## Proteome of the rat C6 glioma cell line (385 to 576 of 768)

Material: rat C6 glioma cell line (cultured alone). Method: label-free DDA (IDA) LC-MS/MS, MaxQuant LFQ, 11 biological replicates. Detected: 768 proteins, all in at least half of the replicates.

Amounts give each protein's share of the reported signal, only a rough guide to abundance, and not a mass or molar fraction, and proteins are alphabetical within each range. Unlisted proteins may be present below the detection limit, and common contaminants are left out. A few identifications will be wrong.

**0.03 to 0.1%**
gene,accession,name
Aars1,P50475,"Alanine--tRNA ligase, cytoplasmic"
Abracl,D3ZSL2,ABRA C-terminal-like
Acot7,Q64559,Cytosolic acyl coenzyme A thioester hydrolase
Adss,D4AEP0,Adenylosuccinate synthetase isozyme 2
Ak1,P39069,Adenylate kinase isoenzyme 1
Aprt,P36972,Adenine phosphoribosyltransferase
Aqp1,P29975,Aquaporin-1
Arl3,P37996,ADP-ribosylation factor-like protein 3
Arl6ip5,Q9ES40,PRA1 family protein 3
Arl8b,Q66HA6,ADP-ribosylation factor-like protein 8B
Ass1,P09034,Argininosuccinate synthase
Atp2b1,P11505,Plasma membrane calcium-transporting ATPase 1
Bsg,P26453,Basigin
Cct7,D4AC23,T-complex protein 1 subunit eta
Copg1,Q4AEF8,Coatomer subunit gamma-1
Ddx1,Q641Y8,ATP-dependent RNA helicase DDX1
Dhx9,D4A9D6,DEAH (Asp-Glu-Ala-His) box polypeptide 9 (Predicted)
Echs1,P14604,"Enoyl-CoA hydratase, mitochondrial"
Erp44,Q5VLR5,
Fasn,P12785,Fatty acid synthase
Glrx3,Q9JLZ1,Glutaredoxin-3
Gnb1,P54311,Guanine nucleotide-binding protein G(I)/G(S)/G(T) subunit beta-1
Got1,P13221,"Aspartate aminotransferase, cytoplasmic"
Gpd1,O35077,"Glycerol-3-phosphate dehydrogenase [NAD(+)], cytoplasmic"
Hibadh,P29266,"3-hydroxyisobutyrate dehydrogenase, mitochondrial"
Iars,F1LS86,Isoleucine-tRNA synthetase (Predicted)
Idh1,P41562,Isocitrate dehydrogenase [NADP] cytoplasmic
Immt,Q3KR86,MICOS complex subunit Mic60
Khdrbs1,Q91V33,"KH domain-containing, RNA-binding, signal transduction-associated protein 1"
Lgals3,P08699,Galectin-3
Lta4h,P30349,Leukotriene A-4 hydrolase
Ncam1,P13596,Neural cell adhesion molecule 1
Nme1,Q05982,Nucleoside diphosphate kinase A
Pa2g4,Q6AYD3,Proliferation-associated protein 2G4
Paics,P51583,Bifunctional phosphoribosylaminoimidazole carboxylase/phosphoribosylaminoimidazole succinocarboxamide synthetase
Pdlim1,P52944,PDZ and LIM domain protein 1
Pdlim5,Q62920,PDZ and LIM domain protein 5
Phgdh,O08651,D-3-phosphoglycerate dehydrogenase
Prdx4,Q9Z0V5,Peroxiredoxin-4
Psat1,A0A0G2K931,Phosphoserine aminotransferase
Psma2,P17220,Proteasome subunit alpha type-2
Psma6,P60901,Proteasome subunit alpha type-6
Psma7,P48004,Proteasome subunit alpha type-7
Psmc6,G3V6W6,"Proteasome 26S subunit, ATPase 6"
Pygb,P53534,"Glycogen phosphorylase, brain form"
Rab11b/Rab11a,O35509,Ras-related protein Rab-11B
Rab21,Q6AXT5,Ras-related protein Rab-21
Rab2a,P05712,Ras-related protein Rab-2A
Rcn1,D3ZUB0,Reticulocalbin 1
Rpl11,P62914,Large ribosomal subunit protein uL5
Rpl18,P12001,Large ribosomal subunit protein eL18
Rpl21,P20280,Large ribosomal subunit protein eL21
Rpl22,P47198,Large ribosomal subunit protein eL22
Rpl27a,P18445,Large ribosomal subunit protein uL15
Rpl36,P39032,Large ribosomal subunit protein eL36
Rpl7a,P62425,Large ribosomal subunit protein eL8
Rpl9,P17077,Large ribosomal subunit protein uL6
Rps20,P60868,Small ribosomal subunit protein uS10
Rtcb,Q6AYT3,RNA-splicing ligase RtcB homolog
Sec23a,A0A0G2JZM2,Protein transport protein SEC23
Serpinb6a,Q6P9U0,"Serine (Or cysteine) peptidase inhibitor, clade B, member 6a"
Serpine2,P07092,Glia-derived nexin
Snrpd3,M0R907,Small nuclear ribonucleoprotein Sm D3
Ssb,P38656,Lupus La protein homolog
Stmn1,P13668,Stathmin
Tmed9,Q5I0E7,Transmembrane emp24 domain-containing protein 9
Tmem43,Q5XIP9,Transmembrane protein 43
Tmsb4x,P62329,Thymosin beta-4
Tmx1,Q52KJ9,Thioredoxin domain containing 1
Trim28,O08629,Transcription intermediary factor 1-beta
Ywhab,P35213,14-3-3 protein beta/alpha

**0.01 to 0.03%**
symbol,protein id,description
Acy1a,Q6AYS7,Aminoacylase-1A
Ahcy,P10760,Adenosylhomocysteinase
Akap12,Q5QD51,A-kinase anchor protein 12
Aldh6a1,Q02253,"Methylmalonate-semialdehyde/malonate-semialdehyde dehydrogenase [acylating], mitochondrial"
Aldh9a1,Q9JLJ3,4-trimethylaminobutyraldehyde dehydrogenase
Alyref,D3ZXH7,Aly/REF export factor
Anxa7,Q6IRJ7,Annexin
Arcn1,Q66H80,Coatomer subunit delta
Arf6,P62332,ADP-ribosylation factor 6
Arpc2,P85970,Actin-related protein 2/3 complex subunit 2
Atp5f1d,P35434,"ATP synthase F(1) complex subunit delta, mitochondrial"
Atp5me,P29419,"ATP synthase F(0) complex subunit e, mitochondrial"
Capza1,B2GUZ5,F-actin-capping protein subunit alpha-1
Cavin3,Q9Z1H9,Caveolae-associated protein 3
Cdc37,Q63692,Hsp90 co-chaperone Cdc37
Clta,P08081,Clathrin light chain A
Copb2,O35142,Coatomer subunit beta'
Coro1c,G3V624,Coronin
Cotl1,B0BNA5,Coactosin-like protein
Cox4i1,P10888,"Cytochrome c oxidase subunit 4 isoform 1, mitochondrial"
Ctnna1,Q5U302,"Catenin (Cadherin associated protein), alpha 1"
Cyc1,D3ZFQ8,Cytochrome c-1
Dars1,P15178,"Aspartate--tRNA ligase, cytoplasmic"
Dcps,Q8K4F7,m7GpppX diphosphatase
Ddx3x,A0A0G2K719,"DEAD-box helicase 3, X-linked"
Dlst,Q01205,"Dihydrolipoyllysine-residue succinyltransferase component of 2-oxoglutarate dehydrogenase complex, mitochondrial"
Dnm1l,O35303,Dynamin-1-like protein
Ehd1,Q641Z6,EH domain-containing protein 1
Eif3f,D4AC36,Eukaryotic translation initiation factor 3 subunit F
Eif4h,Q5XI72,Eukaryotic translation initiation factor 4H
Esd,B0BNE5,S-formylglutathione hydrolase
Esyt1,Q9Z1X1,Extended synaptotagmin-1
Etfb,Q68FU3,Electron transfer flavoprotein subunit beta
Ezr,P31977,Ezrin
Fis1,P84817,Mitochondrial fission 1 protein
Fkbp1a,Q62658,Peptidyl-prolyl cis-trans isomerase FKBP1A
Fkbp3,G3V6L9,Peptidylprolyl isomerase
Glb1,D3ZUM4,Beta-galactosidase
Gnaq,P82471,Guanine nucleotide-binding protein G(q) subunit alpha
Hexb,Q6AXR4,Beta-hexosaminidase subunit beta
Hp1bp3,Q6P747,Heterochromatin protein 1-binding protein 3
Hpcal1,P62749,Hippocalcin-like protein 1
Hsd17b12,Q6P7R8,Very-long-chain 3-oxoacyl-CoA reductase
Ilk,Q99J82,Scaffold protein ILK
Itpr3,Q63269,"Inositol 1,4,5-trisphosphate-gated calcium channel ITPR3"
Khsrp,Q99PF5,Far upstream element-binding protein 2
Kif5b,Q2PQA9,Kinesin-1 heavy chain
Lamp2,P17046,Lysosome-associated membrane glycoprotein 2
Lrp1,G3V928,Prolow-density lipoprotein receptor-related protein 1
Lrpprc,Q5SGE0,"Leucine-rich PPR motif-containing protein, mitochondrial"
Macroh2a1,Q02874,Core histone macro-H2A.1
Manf,P0C5H9,Mesencephalic astrocyte-derived neurotrophic factor
Maoa,P21396,Amine oxidase [flavin-containing] A
Mapk3,P21708,Mitogen-activated protein kinase 3
Mpst,P97532,3-mercaptopyruvate sulfurtransferase
Naca,M0R9L0,Nascent polypeptide-associated complex subunit alpha
Naga,Q66H12,Alpha-N-acetylgalactosaminidase
Nans,B1WC26,N-acetylneuraminate synthase
Ndufs3,D3ZG43,"NADH dehydrogenase (Ubiquinone) Fe-S protein 3 (Predicted), isoform CRA_c"
Nucb2,Q9JI85,Nucleobindin-2
Ola1,A0JPJ7,Obg-like ATPase 1
P56571,P56571,"ES1 protein homolog, mitochondrial"
Pls3,Q63598,Plastin-3
Ppid,Q6DGG0,Peptidyl-prolyl cis-trans isomerase D
Ppp2ca,P63331,Serine/threonine-protein phosphatase 2A catalytic subunit alpha isoform
Prkaca,P27791,cAMP-dependent protein kinase catalytic subunit alpha
Prkar1a,P09456,cAMP-dependent protein kinase type I-alpha regulatory subunit
Prkcsh,B1WC34,Protein kinase C substrate 80K-H
Prph,P21807,Peripherin
Psip1,Q812D1,PC4 and SFRS1-interacting protein
Psma1,P18420,Proteasome subunit alpha type-1
Psmc1,P62193,26S proteasome regulatory subunit 4
Psmc2,Q63347,26S proteasome regulatory subunit 7
Psmc4,Q63570,26S proteasome regulatory subunit 6B
Psmd1,O88761,26S proteasome non-ATPase regulatory subunit 1
Psmd7,D4AEH3,"Proteasome (Prosome, macropain) 26S subunit, non-ATPase, 7 (Predicted)"
Ptma,P06302,Prothymosin alpha
Rab14,P61107,Ras-related protein Rab-14
Rab1b,P10536,Ras-related protein Rab-1B
Rab5c,B0BNK1,"RAB5C, member RAS oncogene family"
Rac1,Q6RUV5,Ras-related C3 botulinum toxin substrate 1
Rbmxrtl/Rbmxl1,P84586,"RNA-binding motif protein, X chromosome retrogene-like"
Rpl27,P61354,Large ribosomal subunit protein eL27
Rpl3,P21531,Large ribosomal subunit protein uL3
Rpl30,P62890,Large ribosomal subunit protein eL30
Rpl5,P09895,Large ribosomal subunit protein uL18
Rps14,P13471,Small ribosomal subunit protein uS11
Rps15,P62845,Small ribosomal subunit protein uS19
Rps21,P05765,Small ribosomal subunit protein eS21
Rps6,P62755,Small ribosomal subunit protein eS6
Rtn3,Q6RJR6,Reticulon-3
Rtraf,F7EMB2,"RNA transcription, translation and transport factor"
Ruvbl1,P60123,RuvB-like 1
Sar1a,Q6AY18,"SAR1 gene homolog A (S. cerevisiae), isoform CRA_b"
Scpep1,Q920A6,Retinoid-inducible serine carboxypeptidase
Sec22b,Q4KM74,Vesicle-trafficking protein SEC22b
Sec61g,B5DEL7,"RCG23282, isoform CRA_a"
Septin11,B3GNI6,Septin-11
Slc25a24,B1WC67,Mitochondrial adenyl nucleotide antiporter SLC25A24
Snrnp200,F1LNJ2,U5 small nuclear ribonucleoprotein 200 kDa helicase
Snrpd1,B2RZB7,Small nuclear ribonucleoprotein Sm D1
Sri,B0BNJ1,LOC683667 protein
Srsf1,D4A9L2,"RCG34610, isoform CRA_c"
Ssr4,Q07984,Translocon-associated protein subunit delta
Stt3a,B4F7C9,STT3 oligosaccharyltransferase complex catalytic subunit A
Sucla2,F1LM47,Succinate--CoA ligase
Tomm22,Q75Q41,Mitochondrial import receptor subunit TOM22 homolog
Tpp1,Q9EQV6,Tripeptidyl-peptidase 1
Tst,P24329,Thiosulfate sulfurtransferase
Ttll12,D4A1Q9,Tubulin tyrosine ligase-like 12
Txndc12,Q498E0,Thioredoxin domain-containing protein 12
Txndc17,B0K010,Thioredoxin domain-containing 17
Uggt1,Q9JLA3,UDP-glucose:glycoprotein glucosyltransferase 1
Uqcrb,B2RYS2,Cytochrome b-c1 complex subunit 7
Usp5,D3ZVQ0,Ubiquitin carboxyl-terminal hydrolase
Vapa,Q9Z270,Vesicle-associated membrane protein-associated protein A
Vars1,Q04462,Valine--tRNA ligase
Vdac3,Q9R1Z0,Non-selective voltage-gated ion channel VDAC3
Vps35,G3V8A5,Vacuolar protein sorting-associated protein 35
Xpnpep1,O54975,Xaa-Pro aminopeptidase 1
Yars1,Q4KM49,"Tyrosine--tRNA ligase, cytoplasmic"